# ADP-ribosylation factor 2 (Arf2) in Rattus norvegicus

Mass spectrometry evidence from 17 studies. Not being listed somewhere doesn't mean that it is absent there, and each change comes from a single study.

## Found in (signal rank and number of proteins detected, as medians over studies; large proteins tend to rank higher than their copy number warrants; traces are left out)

  cerebral cortex  #84 of 3900 (1 study)
  spinal cord  #200 of 4600 (2 studies, 65 to 340)
  frontal cortex  #300 of 6700 (1 study)
  trigeminal ganglion  #430 of 4800 (1 study)
  lung  #450 of 2700 (1 study)
  kidney  #670 of 5400 (2 studies, 560 to 790)
  atrial cardiomyocytes  #980 of 4400 (1 study)
  spleen  #780 of 2600 (1 study)
  bone marrow mesenchymal stromal cells  #1600 of 7300 (1 study)
  skeletal muscle  #780 of 1700 (1 study)
  PC12 cells  #1300 of 3600 (1 study)
  INS-1E cells  #3300 of 10000 (1 study)
  R28 cells  #2200 of 4200 (1 study)
  RCS cells  #2100 of 3400 (1 study)
  neurointermediate lobe of pituitary  #3700 of 7400 (2 studies, 2500 to 4800)

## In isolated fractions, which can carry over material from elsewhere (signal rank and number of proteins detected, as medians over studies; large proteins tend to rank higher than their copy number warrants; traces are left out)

  frontal cortex, synaptosomes  #420 of 6700 (1 study)
  liver, microsomes  #830 of 5400 (1 study)
  INS-1E cells, cytoplasm  #1800 of 6800 (1 study)

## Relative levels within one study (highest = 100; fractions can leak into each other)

  brain 100, testis 39, lung 35, kidney 21, down to heart 15
  fractions of INS-1E cells: cytoplasm 100, whole 40, membranes 9, nucleus 5

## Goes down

  7-day myotubes vs undifferentiated myoblasts — membrane-enriched fraction of rat L6 myoblast cell line differentiated into myotubes — 1.4-fold (n=3)

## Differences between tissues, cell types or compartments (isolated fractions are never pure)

  membrane fraction vs total lysate — Rattus norvegicus INS-1E cells — 5-fold lower (n=3)
  nucleus vs total lysate — Rattus norvegicus INS-1E cells — 7.6-fold lower (n=3)
  liver vs brain — Rattus norvegicus — 6.6-fold lower (n=8, technical repeats)